== Proteins co-purified with His-tagged VAPA compared with a His-GFP control in cultured human cells ==

VAPA is an endoplasmic reticulum membrane protein that tethers the ER to other organelles. It does so by binding short FFAT motifs in partner proteins, many of which move lipids between membranes. His-tagged VAPA was purified from cultured human cells alongside His-tagged GFP, which shows proteins that stick to the tag or the beads without a specific partner. The study links a VAPA nonsense variant to lung surfactant disease and reports the surfactant lipid transporter ABCA3 as a new VAPA partner.

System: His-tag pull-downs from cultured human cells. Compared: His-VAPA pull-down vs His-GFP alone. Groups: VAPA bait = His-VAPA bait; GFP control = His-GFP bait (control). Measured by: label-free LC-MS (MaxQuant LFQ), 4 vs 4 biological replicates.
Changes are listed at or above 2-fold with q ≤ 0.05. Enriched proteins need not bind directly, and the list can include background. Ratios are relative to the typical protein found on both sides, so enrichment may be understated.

Of 3251 proteins tested, 99 were enriched.

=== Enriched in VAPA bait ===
• VAPA (Vesicle-associated membrane protein-associated protein A)  110-fold, 4/4 agree
• TRIM26 (Tripartite motif-containing protein 26)  60-fold, 4/4 agree
• SMARCAD1 (SWI/SNF-related matrix-associated actin-dependent regulator of chromatin subfamily A containing DEAD/H box 1)  60-fold, 4/4 agree
• UBR4 (E3 ubiquitin-protein ligase UBR4)  47-fold, 4/4 agree
• FCHO2 (F-BAR domain only protein 2)  42-fold, 4/4 agree
• HTATSF1 (17S U2 SnRNP complex component HTATSF1)  40-fold, 4/4 agree
• INPP5F (Phosphatidylinositide phosphatase SAC2)  39-fold, 4/4 agree
• SART3 (Spliceosome associated factor 3, U4/U6 recycling protein)  28-fold, 4/4 agree
• ARK2N (Protein ARK2N)  27-fold, 4/4 agree
• ETF1 (Eukaryotic peptide chain release factor subunit 1)  22-fold, 4/4 agree
• AFAP1L2 (Actin filament-associated protein 1-like 2)  18-fold, 4/4 agree
• SSRP1 (FACT complex subunit SSRP1)  16-fold, 4/4 agree
• AHCYL1 (S-adenosylhomocysteine hydrolase-like protein 1)  15-fold, 4/4 agree
• SUPT16H (FACT complex subunit SPT16)  14-fold, 4/4 agree
• IWS1 (Protein IWS1 homolog)  14-fold, 4/4 agree
• SBNO1 (Protein strawberry notch homolog 1)  10-fold, 4/4 agree
• LEO1 (RNA polymerase-associated protein LEO1)  9-fold, 4/4 agree
• PAF1 (RNA polymerase II-associated factor 1 homolog)  8.7-fold, 4/4 agree
• PITPNM1 (Membrane-associated phosphatidylinositol transfer protein 1)  8.4-fold, 4/4 agree
• AKAP11 (A-kinase anchor protein 11)  8.1-fold, 4/4 agree
• CDC73 (Parafibromin)  7.7-fold, 4/4 agree
• RMDN3 (Regulator of microtubule dynamics protein 3)  7.3-fold, 3/3 agree
• SIRT1 (NAD-dependent protein deacetylase sirtuin-1)  7.2-fold, 4/4 agree
• CTR9 (RNA polymerase-associated protein CTR9 homolog)  7.2-fold, 4/4 agree
• OSBP (Oxysterol-binding protein 1)  7.2-fold, 4/4 agree
• SLC4A1AP (Kanadaptin)  7-fold, 4/4 agree
• AP3M2 (AP-3 complex subunit mu-2)  6.6-fold, 4/4 agree
• EVI5 (Ecotropic viral integration site 5 protein homolog)  6.5-fold, 4/4 agree
• RTF1 (RNA polymerase-associated protein RTF1 homolog)  6.1-fold, 4/4 agree
• AP3B1 (AP-3 complex subunit beta-1)  5.8-fold, 4/4 agree
• EIF3G (Eukaryotic translation initiation factor 3 subunit G)  5.7-fold, 4/4 agree
• RMDN2 (Regulator of microtubule dynamics protein 2)  5.6-fold, 3/3 agree
• MLLT1 (Protein ENL)  5.5-fold, 4/4 agree
• AP3M1 (AP-3 complex subunit mu-1)  5.5-fold, 4/4 agree
• EIF3H (Eukaryotic translation initiation factor 3 subunit H)  5.3-fold, 4/4 agree
• EIF3I (Eukaryotic translation initiation factor 3 subunit I)  5.3-fold, 4/4 agree
• ZNF622 (Cytoplasmic 60S subunit biogenesis factor ZNF622)  5.1-fold, 4/4 agree
• EIF3L (Eukaryotic translation initiation factor 3 subunit L)  5.1-fold, 4/4 agree
• NOLC1 (Nucleolar and coiled-body phosphoprotein 1)  4.9-fold, 4/4 agree
• SUPT5H (Transcription elongation factor SPT5)  4.9-fold, 4/4 agree
• STK39 (STE20/SPS1-related proline-alanine-rich protein kinase)  4.9-fold, 4/4 agree
• USP34 (Ubiquitin carboxyl-terminal hydrolase 34)  4.9-fold, 4/4 agree
• EIF3C/EIF3CL (Eukaryotic translation initiation factor 3 subunit C)  4.8-fold, 4/4 agree
• SKIC8 (Superkiller complex protein 8)  4.7-fold, 4/4 agree
• RRP15 (RRP15-like protein)  4.7-fold, 4/4 agree
• NOP2 (28S rRNA (cytosine(4447)-C(5))-methyltransferase)  4.3-fold, 4/4 agree
• KCMF1 (E3 ubiquitin-protein ligase KCMF1)  4.3-fold, 4/4 agree
• PPM1G (Protein phosphatase 1G)  4.3-fold, 4/4 agree
• EIF3F (Eukaryotic translation initiation factor 3 subunit F)  4.1-fold, 4/4 agree
• NFATC3 (Nuclear factor of activated T-cells, cytoplasmic 3)  3.9-fold, 4/4 agree
• NIP7 (60S ribosome subunit biogenesis protein NIP7 homolog)  3.9-fold, 4/4 agree
• EEF2K (Eukaryotic elongation factor 2 kinase)  3.8-fold, 4/4 agree
• CC2D1B (Coiled-coil and C2 domain-containing protein 1B)  3.6-fold, 4/4 agree
• UBE2O ((E3-independent) E2 ubiquitin-conjugating enzyme)  3.6-fold, 4/4 agree
• HEATR3 (HEAT repeat-containing protein 3)  3.5-fold, 4/4 agree
• ARIH1 (E3 ubiquitin-protein ligase ARIH1)  3.5-fold, 4/4 agree
• PACS2 (Phosphofurin acidic cluster sorting protein 2)  3.4-fold, 4/4 agree
• PARN (Poly(A)-specific ribonuclease PARN)  3.4-fold, 4/4 agree
• EIF3D (Eukaryotic translation initiation factor 3 subunit D)  3.4-fold, 4/4 agree
• ARHGEF10L (Rho guanine nucleotide exchange factor 10-like protein)  3.1-fold, 4/4 agree
• KPNA1 (Importin subunit alpha-5)  3.1-fold, 4/4 agree
• UBTF (Nucleolar transcription factor 1)  3-fold, 4/4 agree
• RAD18 (E3 ubiquitin-protein ligase RAD18)  2.9-fold, 4/4 agree
• AGTPBP1 (Cytosolic carboxypeptidase 1)  2.9-fold, 4/4 agree
• SEC63 (Translocation protein SEC63 homolog)  2.7-fold, 3/3 agree
• RPLP0/RPLP0P6 (Large ribosomal subunit protein uL10)  2.7-fold, 4/4 agree
• RABL6 (Rab-like protein 6)  2.6-fold, 4/4 agree
• RPL35A (Large ribosomal subunit protein eL33)  2.6-fold, 4/4 agree
• NOL11 (Nucleolar protein 11)  2.5-fold, 4/4 agree
• RPL18 (Large ribosomal subunit protein eL18)  2.5-fold, 4/4 agree
• RBM28 (RNA-binding protein 28)  2.5-fold, 4/4 agree
• PURB (Transcriptional regulator protein Pur-beta)  2.5-fold, 4/4 agree
• SQSTM1 (Sequestosome-1)  2.4-fold, 4/4 agree
• OSBPL9 (Oxysterol-binding protein-related protein 9)  2.4-fold, 4/4 agree
• RPL6 (Large ribosomal subunit protein eL6)  2.3-fold, 4/4 agree
• EIF5B (Eukaryotic translation initiation factor 5B)  2.3-fold, 4/4 agree
• C1QTNF3 (Complement C1q tumor necrosis factor-related protein 3)  2.3-fold, 3/3 agree
• WWC3 (Protein WWC3)  2.2-fold, 4/4 agree
• CASC3 (Protein CASC3)  2.2-fold, 4/4 agree
• WDR55 (WD repeat-containing protein 55)  2.2-fold, 4/4 agree
• RPL15 (Large ribosomal subunit protein eL15)  2.2-fold, 4/4 agree
• ANGPTL6 (Angiopoietin-related protein 6)  2.2-fold, 2/2 agree
• PHF23 (PHD finger protein 23)  2.2-fold, 4/4 agree
• PACS1 (Phosphofurin acidic cluster sorting protein 1)  2.1-fold, 4/4 agree
• RPL7A (Large ribosomal subunit protein eL8)  2.1-fold, 4/4 agree
• TAF7 (Transcription initiation factor TFIID subunit 7)  2.1-fold, 4/4 agree
• ARHGEF10 (Rho guanine nucleotide exchange factor 10)  2.1-fold, 4/4 agree
• PHAX (Phosphorylated adapter RNA export protein)  2.1-fold, 4/4 agree
• TFE3 (Transcription factor E3)  2-fold, 4/4 agree
• PWP1 (Periodic tryptophan protein 1 homolog)  2-fold, 4/4 agree

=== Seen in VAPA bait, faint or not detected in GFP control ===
• SERAC1 (Protein SERAC1)  4/4 replicates
• OSBPL2 (Oxysterol-binding protein-related protein 2)  4/4 replicates
• GPC1 (Glypican-1)  4/4 replicates
• ATL1 (Atlastin-1)  4/4 replicates
• ZNF428 (Zinc finger protein 428)  4/4 replicates
• UBXN7 (UBX domain-containing protein 7)  4/4 replicates
• GPC6 (Glypican-6)  4/4 replicates
• TTC39B (Tetratricopeptide repeat protein 39B)  4/4 replicates
• AGGF1 (Angiogenic factor with G patch and FHA domains 1)  4/4 replicates

Several classic FFAT-containing lipid transfer and tethering proteins are enriched with the bait, including OSBP, OSBPL2, PITPNM1 and RMDN3 (PTPIP51). Nuclear complexes are also prominent: the PAF1 complex (PAF1, CTR9, LEO1, CDC73, RTF1) and FACT (SSRP1, SUPT16H). This is an affinity purification of an expressed bait, so it reports binding partners rather than cellular abundance.